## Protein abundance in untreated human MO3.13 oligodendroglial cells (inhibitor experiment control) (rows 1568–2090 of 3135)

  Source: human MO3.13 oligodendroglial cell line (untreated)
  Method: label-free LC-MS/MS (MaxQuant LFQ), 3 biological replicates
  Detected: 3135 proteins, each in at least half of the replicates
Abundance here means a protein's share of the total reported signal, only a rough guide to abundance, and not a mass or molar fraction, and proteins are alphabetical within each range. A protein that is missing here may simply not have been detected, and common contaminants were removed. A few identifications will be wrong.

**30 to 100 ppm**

| Gene | Name |
| --- | --- |
| AAGAB | Alpha- and gamma-adaptin-binding protein p34 |
| AARSD1 | Alanyl-tRNA editing protein Aarsd1 |
| ABCD3 | ATP-binding cassette sub-family D member 3 |
| ABHD14B | Putative protein-lysine deacylase ABHD14B |
| ACAD9 | Complex I assembly factor ACAD9, mitochondrial |
| ACTR1B | Beta-centractin |
| ADI1 | Acireductone dioxygenase |
| ADPGK | ADP-dependent glucokinase |
| ADPRS | ADP-ribosylhydrolase ARH3 |
| AFG3L2 | Mitochondrial inner membrane m-AAA protease component AFG3L2 |
| AGO2 | Protein argonaute-2 |
| AHCTF1 | Protein ELYS |
| AIP | AH receptor-interacting protein |
| AKAP8L | A-kinase anchor protein 8-like |
| ALDOC | Fructose-bisphosphate aldolase C |
| ANAPC1 | Anaphase-promoting complex subunit 1 |
| ANK2 | Ankyrin-2 |
| ANKFY1 | Rabankyrin-5 |
| ANP32E | Acidic leucine-rich nuclear phosphoprotein 32 family member E |
| AP3M1 | AP-3 complex subunit mu-1 |
| APIP | Methylthioribulose-1-phosphate dehydratase |
| APOBEC3C | DNA dC->dU-editing enzyme APOBEC-3C |
| ARFGAP2 | ADP-ribosylation factor GTPase-activating protein 2 |
| ARG2 | Arginase-2, mitochondrial |
| ARHGAP17 | Rho GTPase-activating protein 17 |
| ARHGAP18 | Rho GTPase-activating protein 18 |
| ARHGEF1 | Rho guanine nucleotide exchange factor 1 |
| ARID1A | AT-rich interactive domain-containing protein 1A |
| ARL6IP5 | PRA1 family protein 3 |
| ARPC5L | Actin-related protein 2/3 complex subunit 5-like protein |
| ASAH1 | Acid ceramidase |
| ASCC2 | Activating signal cointegrator 1 complex subunit 2 |
| ATP6V1C1 | V-type proton ATPase subunit C 1 |
| ATPAF1 | ATP synthase mitochondrial F1 complex assembly factor 1 |
| BABAM2 | BRISC and BRCA1-A complex member 2 |
| BAIAP2 | BAR/IMD domain-containing adapter protein 2 |
| BANF1 | Barrier-to-autointegration factor |
| BAX | Apoptosis regulator BAX |
| BCS1L | Mitochondrial chaperone BCS1 |
| BDH2 | Dehydrogenase/reductase SDR family member 6 |
| BICD2 | Protein bicaudal D homolog 2 |
| BIRC6 | Dual E2 ubiquitin-conjugating enzyme/E3 ubiquitin-protein ligase BIRC6 |
| BLVRA | Biliverdin reductase A |
| BPNT1 | 3'(2'),5'-bisphosphate nucleotidase 1 |
| BTN2A1 | Butyrophilin subfamily 2 member A1 |
| C5orf22 | UPF0489 protein C5orf22 |
| CAB39 | Calcium-binding protein 39 |
| CAMK2G | Calcium/calmodulin-dependent protein kinase type II subunit gamma |
| CARHSP1 | Calcium-regulated heat-stable protein 1 |
| CAT | Catalase |
| CCDC51 | Mitochondrial potassium channel |
| CCDC6 | Coiled-coil domain-containing protein 6 |
| CD2BP2 | CD2 antigen cytoplasmic tail-binding protein 2 |
| CD81 | CD81 antigen |
| CDC34 | Ubiquitin-conjugating enzyme E2 R1 |
| CDH15 | Cadherin-15 |
| CDK2 | Cyclin-dependent kinase 2 |
| CDK4 | Cyclin-dependent kinase 4 |
| CDK5RAP3 | CDK5 regulatory subunit-associated protein 3 |
| CDK9 | Cyclin-dependent kinase 9 |
| CELF1 | CUGBP Elav-like family member 1 |
| CEP170 | Centrosomal protein of 170 kDa |
| CISD2 | CDGSH iron-sulfur domain-containing protein 2 |
| CLASP1 | CLIP-associating protein 1 |
| CLINT1 | Clathrin interactor 1 |
| CLPTM1L | Lipid scramblase CLPTM1L |
| CLUH | Clustered mitochondria protein homolog |
| CNOT9 | CCR4-NOT transcription complex subunit 9 |
| COL12A1 | Collagen alpha-1(XII) chain |
| COL2A1 | Collagen alpha-1(II) chain |
| COL5A2 | Collagen alpha-2(V) chain |
| COL6A1 | Collagen alpha-1(VI) chain |
| COMMD9 | COMM domain-containing protein 9 |
| COPG2 | Coatomer subunit gamma-2 |
| COPS6 | COP9 signalosome complex subunit 6 |
| COPS7B | COP9 signalosome complex subunit 7b |
| CPOX | Oxygen-dependent coproporphyrinogen-III oxidase, mitochondrial |
| CPSF3 | Cleavage and polyadenylation specificity factor subunit 3 |
| CPSF7 | Cleavage and polyadenylation specificity factor subunit 7 |
| CRK | Adapter molecule crk |
| CRNKL1 | Crooked neck-like protein 1 |
| CSNK1D | Casein kinase I isoform delta |
| CSPG4 | Chondroitin sulfate proteoglycan 4 |
| CTAG1A | Cancer/testis antigen 1 |
| CTSA | Lysosomal protective protein |
| CTSB | Cathepsin B |
| CUL1 | Cullin-1 |
| CUL2 | Cullin-2 |
| CWF19L1 | CWF19-like protein 1 |
| CYB5R1 | NADH-cytochrome b5 reductase 1 |
| CZIB | CXXC motif containing zinc binding protein |
| DAD1 | Dolichyl-diphosphooligosaccharide--protein glycosyltransferase subunit DAD1 |
| DAG1 | Dystroglycan 1 |
| DCTD | Deoxycytidylate deaminase |
| DCTN4 | Dynactin subunit 4 |
| DCXR | L-xylulose reductase |
| DDX24 | ATP-dependent RNA helicase DDX24 |
| DDX50 | ATP-dependent RNA helicase DDX50 |
| DECR1 | 2,4-dienoyl-CoA reductase [(3E)-enoyl-CoA-producing], mitochondrial |
| DFFA | DNA fragmentation factor subunit alpha |
| DHCR7 | 7-dehydrocholesterol reductase |
| DICER1 | Endoribonuclease Dicer |
| DIDO1 | Death-inducer obliterator 1 |
| DLG1 | Disks large homolog 1 |
| DNAJC10 | DnaJ homolog subfamily C member 10 |
| DNAJC11 | DnaJ homolog subfamily C member 11 |
| DNAJC2 | DnaJ homolog subfamily C member 2 |
| DNAJC3 | DnaJ homolog subfamily C member 3 |
| DNMT3A | DNA (cytosine-5)-methyltransferase 3A |
| DPF2 | Zinc finger protein ubi-d4 |
| DPM1 | Dolichol-phosphate mannosyltransferase subunit 1 |
| DPP3 | Dipeptidyl peptidase 3 |
| DRG2 | Developmentally-regulated GTP-binding protein 2 |
| DYNC1I2 | Cytoplasmic dynein 1 intermediate chain 2 |
| DYNC1LI2 | Cytoplasmic dynein 1 light intermediate chain 2 |
| EBF3/EBF1 | Transcription factor COE3 |
| EBNA1BP2 | Probable rRNA-processing protein EBP2 |
| EFHD1 | EF-hand domain-containing protein D1 |
| EFHD2 | EF-hand domain-containing protein D2 |
| EIF2B1 | Translation initiation factor eIF2B subunit alpha |
| EIF2B4 | Translation initiation factor eIF2B subunit delta |
| EIF2B5 | Translation initiation factor eIF2B subunit epsilon |
| EIF3C/EIF3CL | Eukaryotic translation initiation factor 3 subunit C |
| ELOVL1 | Very long chain fatty acid elongase 1 |
| ELP1 | Elongator complex protein 1 |
| ELP3 | Elongator complex protein 3 |
| EMD | Emerin |
| ENG | Endoglin |
| ENOPH1 | Enolase-phosphatase E1 |
| EPHX1 | Epoxide hydrolase 1 |
| EPS15L1 | Epidermal growth factor receptor substrate 15-like 1 |
| EPS8 | Epidermal growth factor receptor kinase substrate 8 |
| EXOSC2 | Exosome complex component RRP4 |
| EXOSC5 | Exosome complex component RRP46 |
| EXOSC7 | Exosome complex component RRP42 |
| EXOSC8 | Exosome complex component RRP43 |
| EXOSC9 | Exosome complex component RRP45 |
| FAH | Fumarylacetoacetase |
| FAM98A | Protein FAM98A |
| FAM98B | Protein FAM98B |
| FANCI | Fanconi anemia group I protein |
| FBXL18 | F-box/LRR-repeat protein 18 |
| FBXO38 | F-box only protein 38 |
| FIS1 | Mitochondrial fission 1 protein |
| FKBP5 | Peptidyl-prolyl cis-trans isomerase FKBP5 |
| FLOT2 | Flotillin-2 |
| FNDC3A | Fibronectin type-III domain-containing protein 3A |
| FRG1 | Protein FRG1 |
| GAA | Lysosomal alpha-glucosidase |
| GABPA | GA-binding protein alpha chain |
| GALK1 | Galactokinase |
| GAR1 | H/ACA ribonucleoprotein complex subunit 1 |
| GAS2 | Growth arrest-specific protein 2 |
| GATAD2A | Transcriptional repressor p66-alpha |
| GATD1 | Glutamine amidotransferase-like class 1 domain-containing protein 1 |
| GBA1 | Lysosomal acid glucosylceramidase |
| GCSH | Glycine cleavage system H protein, mitochondrial |
| GFUS | GDP-L-fucose synthase |
| GIPC1 | PDZ domain-containing protein GIPC1 |
| GLB1 | Beta-galactosidase |
| GLRX | Glutaredoxin-1 |
| GMPPB | Mannose-1-phosphate guanylyltransferase catalytic subunit beta |
| GOPC | Golgi-associated PDZ and coiled-coil motif-containing protein |
| GPC4 | Glypican-4 |
| GPX1 | Glutathione peroxidase 1 |
| GSK3B | Glycogen synthase kinase-3 beta |
| GSTK1 | Glutathione S-transferase kappa 1 |
| GTF2B | Transcription initiation factor IIB |
| GTF3C1 | General transcription factor 3C polypeptide 1 |
| GTF3C5 | General transcription factor 3C polypeptide 5 |
| GUSB | Beta-glucuronidase |
| HBS1L | HBS1-like protein |
| HCLS1 | Hematopoietic lineage cell-specific protein |
| HIKESHI | Protein Hikeshi |
| HLA-A | HLA class I histocompatibility antigen, A alpha chain |
| HMOX2 | Heme oxygenase 2 |
| HSDL2 | Hydroxysteroid dehydrogenase-like protein 2 |
| HSPA14 | Heat shock 70 kDa protein 14 |
| IPO9 | Importin-9 |
| IRGQ | Immunity-related GTPase family Q protein |
| ITGA4 | Integrin alpha-4 |
| KIF11 | Kinesin-like protein KIF11 |
| KPNA1 | Importin subunit alpha-5 |
| KRR1 | KRR1 small subunit processome component homolog |
| KSR1 | Kinase suppressor of Ras 1 |
| LAMP1 | Lysosome-associated membrane glycoprotein 1 |
| LANCL1 | Glutathione S-transferase LANCL1 |
| LCMT1 | Leucine carboxyl methyltransferase 1 |
| LDB1 | LIM domain-binding protein 1 |
| LEMD2 | LEM domain-containing protein 2 |
| LETM1 | Mitochondrial proton/calcium exchanger protein |
| LGALS3BP | Galectin-3-binding protein |
| LIN7C | Protein lin-7 homolog C |
| LLGL1 | Lethal(2) giant larvae protein homolog 1 |
| LMO7 | LIM domain only protein 7 |
| LOXL3 | Lysyl oxidase homolog 3 |
| LRBA | Lipopolysaccharide-responsive and beige-like anchor protein |
| LRRFIP1 | Leucine-rich repeat flightless-interacting protein 1 |
| LSM12 | Protein LSM12 |
| LSM2 | U6 snRNA-associated Sm-like protein LSm2 |
| LSM4 | U6 snRNA-associated Sm-like protein LSm4 |
| LYAR | Cell growth-regulating nucleolar protein |
| LYPLA2 | Acyl-protein thioesterase 2 |
| MACROD1 | ADP-ribose glycohydrolase MACROD1 |
| MAD2L1 | Mitotic spindle assembly checkpoint protein MAD2A |
| MAN2B1 | Lysosomal alpha-mannosidase |
| MAP1S | Microtubule-associated protein 1S |
| MAP2K2 | Dual specificity mitogen-activated protein kinase kinase 2 |
| MAP4K4/MINK1 | Mitogen-activated protein kinase kinase kinase kinase 4 |
| MAPK1 | Mitogen-activated protein kinase 1 |
| MAPK14 | Mitogen-activated protein kinase 14 |
| MBNL1/MBNL2 | Muscleblind-like protein 1 |
| MEMO1 | Protein MEMO1 |
| MESD | LRP chaperone MESD |
| METTL1 | tRNA (guanine-N(7)-)-methyltransferase |
| METTL13 | eEF1A lysine and N-terminal methyltransferase |
| MGAT1 | Alpha-1,3-mannosyl-glycoprotein 2-beta-N-acetylglucosaminyltransferase |
| MGAT2 | Alpha-1,6-mannosyl-glycoprotein 2-beta-N-acetylglucosaminyltransferase |
| MICAL1 | [F-actin]-monooxygenase MICAL1 |
| MKRN2 | E3 ubiquitin-protein ligase makorin-2 |
| MMP14 | Matrix metalloproteinase-14 |
| MMUT | Methylmalonyl-CoA mutase, mitochondrial |
| MON2 | Protein MON2 homolog |
| MPDU1 | Mannose-P-dolichol utilization defect 1 protein |
| MRI1 | Methylthioribose-1-phosphate isomerase |
| MRPL1 | Large ribosomal subunit protein uL1m |
| MRPL12 | Large ribosomal subunit protein bL12m |
| MRPL13 | Large ribosomal subunit protein uL13m |
| MRPL16 | Large ribosomal subunit protein uL16m |
| MRPL17 | Large ribosomal subunit protein bL17m |
| MRPL24 | Large ribosomal subunit protein uL24m |
| MRPL28 | Large ribosomal subunit protein bL28m |
| MRPL39 | Large ribosomal subunit protein mL39 |
| MRPL4 | Large ribosomal subunit protein uL4m |
| MRPL41 | Large ribosomal subunit protein mL41 |
| MRPS25 | Small ribosomal subunit protein mS25 |
| MSI1 | RNA-binding protein Musashi homolog 1 |
| MT-CO1 | Cytochrome c oxidase subunit 1 |
| MTAP | S-methyl-5'-thioadenosine phosphorylase |
| MTCH1 | Mitochondrial carrier homolog 1 |
| MTDH | Protein LYRIC |
| MTR | Methionine synthase |
| MTX2 | Metaxin-2 |
| MYL4 | Myosin light chain 4 |
| NAA25 | N-alpha-acetyltransferase 25, NatB auxiliary subunit |
| NAGK | N-acetyl-D-glucosamine kinase |
| NAPA | Alpha-soluble NSF attachment protein |
| NAXE | NAD(P)H-hydrate epimerase |
| NCAPD3 | Condensin-2 complex subunit D3 |
| NCDN | Neurochondrin |
| NCSTN | Nicastrin |
| NDUFA12 | NADH dehydrogenase [ubiquinone] 1 alpha subcomplex subunit 12 |
| NDUFB10 | NADH dehydrogenase [ubiquinone] 1 beta subcomplex subunit 10 |
| NDUFB9 | NADH dehydrogenase [ubiquinone] 1 beta subcomplex subunit 9 |
| NDUFV2 | NADH dehydrogenase [ubiquinone] flavoprotein 2, mitochondrial |
| NELFB | Negative elongation factor B |
| NELFCD | Negative elongation factor C/D |
| NEMF | Ribosome quality control complex subunit NEMF |
| NFU1 | NFU1 iron-sulfur cluster scaffold homolog, mitochondrial |
| NHERF1 | Na(+)/H(+) exchange regulatory cofactor NHE-RF1 |
| NHLRC2 | NHL repeat-containing protein 2 |
| NIP7 | 60S ribosome subunit biogenesis protein NIP7 homolog |
| NIPSNAP3A | Protein NipSnap homolog 3A |
| NIT2 | Omega-amidase NIT2 |
| NLE1 | Notchless protein homolog 1 |
| NMD3 | 60S ribosomal export protein NMD3 |
| NOB1 | RNA-binding protein NOB1 |
| NPTN | Neuroplastin |
| NRAS | GTPase NRas |
| NRBP1 | Nuclear receptor-binding protein |
| NRCAM | Neuronal cell adhesion molecule |
| NSA2 | Ribosome biogenesis protein NSA2 homolog |
| NUDCD2 | NudC domain-containing protein 2 |
| NUDT16L1 | Tudor-interacting repair regulator protein |
| NUDT3 | Diphosphoinositol polyphosphate phosphohydrolase 1 |
| NUFIP2 | FMR1-interacting protein NUFIP2 |
| NUP153 | Nuclear pore complex protein Nup153 |
| NUP37 | Nucleoporin Nup37 |
| NUP43 | Nucleoporin Nup43 |
| NUP85 | Nuclear pore complex protein Nup85 |
| NUP88 | Nuclear pore complex protein Nup88 |
| NXN | Nucleoredoxin |
| OBSL1 | Obscurin-like protein 1 |
| OGFR | Opioid growth factor receptor |
| OSBPL11 | Oxysterol-binding protein-related protein 11 |
| OSBPL9 | Oxysterol-binding protein-related protein 9 |
| OSGEP | tRNA N6-adenosine threonylcarbamoyltransferase |
| OXCT1 | Succinyl-CoA:3-ketoacid coenzyme A transferase 1, mitochondrial |
| P3H4 | Endoplasmic reticulum protein SC65 |
| P4HA2 | Prolyl 4-hydroxylase subunit alpha-2 |
| PACSIN2 | Protein kinase C and casein kinase substrate in neurons protein 2 |
| PAIP1 | Polyadenylate-binding protein-interacting protein 1 |
| PARD3 | Partitioning defective 3 homolog |
| PCBD1 | Pterin-4-alpha-carbinolamine dehydratase |
| PCK2 | Phosphoenolpyruvate carboxykinase [GTP], mitochondrial |
| PCYOX1 | Prenylcysteine oxidase 1 |
| PDCL3 | Phosducin-like protein 3 |
| PDLIM4 | PDZ and LIM domain protein 4 |
| PDPR | Pyruvate dehydrogenase phosphatase regulatory subunit, mitochondrial |
| PDS5A | Sister chromatid cohesion protein PDS5 homolog A |
| PDXK | Pyridoxal kinase |
| PEF1 | Peflin |
| PELO | Protein pelota homolog |
| PFDN5 | Prefoldin subunit 5 |
| PGM2 | Phosphopentomutase |
| PHC2 | Polyhomeotic-like protein 2 |
| PHF5A | PHD finger-like domain-containing protein 5A |
| PICALM | Phosphatidylinositol-binding clathrin assembly protein |
| PIGK | GPI-anchor transamidase |
| PIGS | GPI-anchor transamidase component PIGS |
| PIP4K2B | Phosphatidylinositol 5-phosphate 4-kinase type-2 beta |
| PIP4K2C | Phosphatidylinositol 5-phosphate 4-kinase type-2 gamma |
| PKN1 | Serine/threonine-protein kinase N1 |
| PLD3 | 5'-3' exonuclease PLD3 |
| PLPBP | Pyridoxal phosphate homeostasis protein |
| PLRG1 | Pleiotropic regulator 1 |
| PML | Protein PML |
| PMM2 | Phosphomannomutase 2 |
| PMVK | Phosphomevalonate kinase |
| PNMA8A | Paraneoplastic antigen-like protein 8A |
| POGLUT1 | Protein O-glucosyltransferase 1 |
| POGZ | Pogo transposable element with ZNF domain |
| POLA1 | DNA polymerase alpha catalytic subunit |
| POLDIP3 | Polymerase delta-interacting protein 3 |
| POLR1C | DNA-directed RNA polymerases I and III subunit RPAC1 |
| POLR2G | DNA-directed RNA polymerase II subunit RPB7 |
| POMK | Protein O-mannose kinase |
| PPAN | Suppressor of SWI4 1 homolog |
| PPIC | Peptidyl-prolyl cis-trans isomerase C |
| PPIF | Peptidyl-prolyl cis-trans isomerase F, mitochondrial |
| PPIL3 | Peptidyl-prolyl cis-trans isomerase-like 3 |
| PPM1G | Protein phosphatase 1G |
| PPP1R12A | Protein phosphatase 1 regulatory subunit 12A |
| PPP2R5C | Serine/threonine-protein phosphatase 2A 56 kDa regulatory subunit gamma isoform |
| PPP4R1 | Serine/threonine-protein phosphatase 4 regulatory subunit 1 |
| PPP4R3A | Serine/threonine-protein phosphatase 4 regulatory subunit 3A |
| PPP6C | Serine/threonine-protein phosphatase 6 catalytic subunit |
| PPT2 | Lysosomal thioesterase PPT2 |
| PREPL | Prolyl endopeptidase-like |
| PRKAA1 | 5'-AMP-activated protein kinase catalytic subunit alpha-1 |
| PRPSAP1 | Phosphoribosyl pyrophosphate synthase-associated protein 1 |
| PSPH | Phosphoserine phosphatase |
| PTDSS1 | Phosphatidylserine synthase 1 |
| PTGES2 | Prostaglandin E synthase 2 |
| PTPA | Serine/threonine-protein phosphatase 2A activator |
| PTPN2 | Tyrosine-protein phosphatase non-receptor type 2 |
| PTPN23 | Tyrosine-protein phosphatase non-receptor type 23 |
| PUM1 | Pumilio homolog 1 |
| PURA | Transcriptional activator protein Pur-alpha |
| PUS1 | Pseudouridylate synthase 1 homolog |
| PUS7 | Pseudouridylate synthase 7 homolog |
| PWP1 | Periodic tryptophan protein 1 homolog |
| QDPR | Dihydropteridine reductase |
| RAB3GAP2 | Rab3 GTPase-activating protein non-catalytic subunit |
| RAB5C | Ras-related protein Rab-5C |
| RAD21 | Double-strand-break repair protein rad21 homolog |
| RAPH1 | Ras-associated and pleckstrin homology domains-containing protein 1 |
| RBBP7 | Histone-binding protein RBBP7 |
| RBM10 | RNA-binding protein 10 |
| RBM15 | RNA-binding protein 15 |
| RBM17 | Splicing factor 45 |
| RBM19 | Probable RNA-binding protein 19 |
| RBM26 | RNA-binding protein 26 |
| RBM28 | RNA-binding protein 28 |
| RBM39 | RNA-binding protein 39 |
| RBM42 | RNA-binding protein 42 |
| RBMS1 | RNA-binding motif, single-stranded-interacting protein 1 |
| RCN3 | Reticulocalbin-3 |
| RCOR1 | REST corepressor 1 |
| RDH11 | Retinol dehydrogenase 11 |
| REXO2 | Oligoribonuclease, mitochondrial |
| RFC1 | Replication factor C subunit 1 |
| RFC5 | Replication factor C subunit 5 |
| RHEB | GTP-binding protein Rheb |
| RMDN1 | Regulator of microtubule dynamics protein 1 |
| RNASEH2A | Ribonuclease H2 subunit A |
| RNASEH2C | Ribonuclease H2 subunit C |
| RNF114 | E3 ubiquitin-protein ligase RNF114 |
| RNF213 | E3 ubiquitin-protein ligase RNF213 |
| RNGTT | mRNA-capping enzyme |
| RNMT | mRNA cap guanine-N(7) methyltransferase |
| RPAP1 | RNA polymerase II-associated protein 1 |
| RPF2 | Ribosome production factor 2 homolog |
| RPP30 | Ribonuclease P protein subunit p30 |
| RPS25 | Small ribosomal subunit protein eS25 |
| RRP1 | Ribosomal RNA processing protein 1 homolog A |
| RSL24D1 | Probable ribosome biogenesis protein RLP24 |
| RTCA | RNA 3'-terminal phosphate cyclase |
| RTF2 | Replication termination factor 2 |
| SACM1L | Phosphatidylinositol-3-phosphatase SAC1 |
| SAFB2 | Scaffold attachment factor B2 |
| SAR1B | Small COPII coat GTPase SAR1B |
| SARS2 | Serine--tRNA ligase, mitochondrial |
| SART1 | U4/U6.U5 tri-snRNP-associated protein 1 |
| SCAMP3 | Secretory carrier-associated membrane protein 3 |
| SEC23B | Protein transport protein Sec23B |
| SEC24A | Protein transport protein Sec24A |
| SEC24D | Protein transport protein Sec24D |
| SEH1L | Nucleoporin SEH1 |
| SENP3 | Sentrin-specific protease 3 |
| SEPTIN10 | Septin-10 |
| SH3BGRL | Adapter SH3BGRL |
| SH3BGRL3 | SH3 domain-binding glutamic acid-rich-like protein 3 |
| SH3KBP1 | SH3 domain-containing kinase-binding protein 1 |
| SIN3A | Paired amphipathic helix protein Sin3a |
| SLC16A1 | Monocarboxylate transporter 1 |
| SLC1A5 | Neutral amino acid transporter B(0) |
| SLC25A12 | Electrogenic aspartate/glutamate antiporter SLC25A12, mitochondrial |
| SLC29A1 | Equilibrative nucleoside transporter 1 |
| SLC2A1 | Solute carrier family 2, facilitated glucose transporter member 1 |
| SLC39A14 | Metal cation symporter ZIP14 |
| SLC4A1AP | Kanadaptin |
| SLC7A5/SLC7A7/SLC7A6 | Large neutral amino acids transporter small subunit 1 |
| SLIRP | SRA stem-loop-interacting RNA-binding protein, mitochondrial |
| SMAD1/SMAD5 | Mothers against decapentaplegic homolog 1 |
| SMARCD1 | SWI/SNF-related matrix-associated actin-dependent regulator of chromatin subfamily D member 1 |
| SMN1 | Survival motor neuron protein |
| SMNDC1 | Survival of motor neuron-related-splicing factor 30 |
| SMYD3 | Histone-lysine N-methyltransferase SMYD3 |
| SNAP29 | Synaptosomal-associated protein 29 |
| SNRPB2 | U2 small nuclear ribonucleoprotein B'' |
| SNRPC | U1 small nuclear ribonucleoprotein C |
| SNX12 | Sorting nexin-12 |
| SNX2 | Sorting nexin-2 |
| SNX5 | Sorting nexin-5 |
| SPAG7 | Sperm-associated antigen 7 |
| SPART | Spartin |
| SPCS2 | Signal peptidase complex subunit 2 |
| SQSTM1 | Sequestosome-1 |
| SRP14 | Signal recognition particle 14 kDa protein |
| SRP19 | Signal recognition particle 19 kDa protein |
| SRPRA | Signal recognition particle receptor subunit alpha |
| STAM | Signal transducing adapter molecule 1 |
| STRN | Striatin |
| SUCLG1 | Succinate--CoA ligase [ADP/GDP-forming] subunit alpha, mitochondrial |
| SUMF2 | Inactive C-alpha-formylglycine-generating enzyme 2 |
| SUN1 | SUN domain-containing protein 1 |
| SUPT4H1 | Transcription elongation factor SPT4 |
| SUPT6H | Transcription elongation factor SPT6 |
| TAGLN | Transgelin |
| TARS2 | Threonine--tRNA ligase, mitochondrial |
| TAX1BP3 | Tax1-binding protein 3 |
| TBC1D24 | TBC1 domain family member 24 |
| TBC1D4 | TBC1 domain family member 4 |
| TBC1D9B | TBC1 domain family member 9B |
| TBCD | Tubulin-specific chaperone D |
| TBCE | Tubulin-specific chaperone E |
| TBL3 | Transducin beta-like protein 3 |
| TCF25 | Ribosome quality control complex subunit TCF25 |
| TELO2 | Telomere length regulation protein TEL2 homolog |
| TERF2IP | Telomeric repeat-binding factor 2-interacting protein 1 |
| TEX264 | Testis-expressed protein 264 |
| TFB1M | Dimethyladenosine transferase 1, mitochondrial |
| TFG | Protein TFG |
| THOC1 | THO complex subunit 1 |
| THOC2 | THO complex subunit 2 |
| THUMPD3 | tRNA (guanine(6)-N(2))-methyltransferase THUMP3 |
| THY1 | Thy-1 membrane glycoprotein |
| TIAL1 | Nucleolysin TIAR |
| TJP1 | Tight junction protein 1 |
| TM9SF4 | Transmembrane 9 superfamily member 4 |
| TMEM30A | Cell cycle control protein 50A |
| TMEM97 | Sigma intracellular receptor 2 |
| TMOD3 | Tropomodulin-3 |
| TMX3 | Protein disulfide-isomerase TMX3 |
| TNKS1BP1 | 182 kDa tankyrase-1-binding protein |
| TNNI1 | Troponin I, slow skeletal muscle |
| TNPO3 | Transportin-3 |
| TOE1 | Target of EGR1 protein 1 |
| TOLLIP | Toll-interacting protein |
| TOM1 | Target of Myb1 membrane trafficking protein |
| TOP3A | DNA topoisomerase 3-alpha |
| TOR1A | Torsin-1A |
| TP53I3 | Quinone oxidoreductase PIG3 |
| TRIM25 | E3 ubiquitin/ISG15 ligase TRIM25 |
| TRIM26 | Tripartite motif-containing protein 26 |
| TRIP6 | Thyroid receptor-interacting protein 6 |
| TRMT61A | tRNA (adenine(58)-N(1))-methyltransferase catalytic subunit TRMT61A |
| TSEN34 | tRNA-splicing endonuclease subunit Sen34 |
| TSPYL5 | Testis-specific Y-encoded-like protein 5 |
| TSR1 | Pre-rRNA-processing protein TSR1 homolog |
| TUBGCP2 | Gamma-tubulin complex component 2 |
| TWF1 | Twinfilin-1 |
| TXNDC9 | Thioredoxin domain-containing protein 9 |
| UAP1L1 | UDP-N-acetylhexosamine pyrophosphorylase-like protein 1 |
| UBE2A | Ubiquitin-conjugating enzyme E2 A |
| UBE2L3 | Ubiquitin-conjugating enzyme E2 L3 |
| UBE2S | Ubiquitin-conjugating enzyme E2 S |
| UBE2T | Ubiquitin-conjugating enzyme E2 T |
| UBE4A | Ubiquitin conjugation factor E4 A |
| UBFD1 | Ubiquitin domain-containing protein UBFD1 |
| UBR7 | Putative E3 ubiquitin-protein ligase UBR7 |
| UBXN7 | UBX domain-containing protein 7 |
| UCHL3 | Ubiquitin carboxyl-terminal hydrolase isozyme L3 |
| UCK2 | Uridine-cytidine kinase 2 |
| UFC1 | Ubiquitin-fold modifier-conjugating enzyme 1 |
| UFL1 | E3 UFM1-protein ligase 1 |
| UFM1 | Ubiquitin-fold modifier 1 |
| USP47 | Ubiquitin carboxyl-terminal hydrolase 47 |
| UTP14A | U3 small nucleolar RNA-associated protein 14 homolog A |
| UTP18 | U3 small nucleolar RNA-associated protein 18 homolog |
| VKORC1L1 | Vitamin K epoxide reductase complex subunit 1-like protein 1 |
| VPS25 | Vacuolar protein-sorting-associated protein 25 |
| VRK1 | Serine/threonine-protein kinase VRK1 |
| WDR3 | WD repeat-containing protein 3 |
| WDR5 | WD repeat-containing protein 5 |
| WDR6 | tRNA (34-2'-O)-methyltransferase regulator WDR6 |
| WDR74 | WD repeat-containing protein 74 |
| WDR75 | WD repeat-containing protein 75 |
| WRAP53 | Telomerase Cajal body protein 1 |
| WWTR1 | WW domain-containing transcription regulator protein 1 |
| XAB2 | Pre-mRNA-splicing factor SYF1 |
| XIRP2 | Xin actin-binding repeat-containing protein 2 |
| XPOT | Exportin-T |
| YARS2 | Tyrosine--tRNA ligase, mitochondrial |
| YES1 | Tyrosine-protein kinase Yes |
| YLPM1 | YLP motif-containing protein 1 |
| YME1L1 | ATP-dependent zinc metalloprotease YME1L1 |
| YTHDF2 | YTH domain-containing family protein 2 |
| YTHDF3 | YTH domain-containing family protein 3 |
| ZC3HC1 | Zinc finger C3HC-type protein 1 |
| ZFPL1 | Zinc finger protein-like 1 |
| ZMPSTE24 | CAAX prenyl protease 1 homolog |